C11D2.7, PUA domain-containing protein, Caenorhabditis elegans

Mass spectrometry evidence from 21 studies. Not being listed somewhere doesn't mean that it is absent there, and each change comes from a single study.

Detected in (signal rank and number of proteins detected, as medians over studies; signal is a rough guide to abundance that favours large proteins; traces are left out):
  gonad	#850 of 2500 (1 study)
  whole organism	#1100 of 4100 (6 studies, 560 to 2700)
  larva	#1000 of 3300 (1 study)
  dauer larva	#1000 of 3100 (1 study)
  whole body	#1400 of 5100 (4 studies, 1100 to 1600)
  whole animal	#1400 of 4700 (4 studies, 1100 to 2000)
  embryo	#900 of 1900 (1 study)
  young adult	#1700 of 5200 (2 studies, 1300 to 2000)
  intestine	#1200 of 2100 (1 study)

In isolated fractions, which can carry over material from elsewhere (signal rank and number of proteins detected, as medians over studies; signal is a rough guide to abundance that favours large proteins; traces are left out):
  whole-animal lysate, insoluble fraction	#350 of 2700 (1 study)
  whole-animal lysate, soluble fraction	#600 of 4000 (1 study)
  whole animal, polysomes	#640 of 2900 (1 study)
  whole animal, insoluble fraction	#1000 of 3900 (1 study)

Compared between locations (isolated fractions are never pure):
  gonad vs intestine, single-worm tissue, in Caenorhabditis elegans: 1.9× higher (n=6)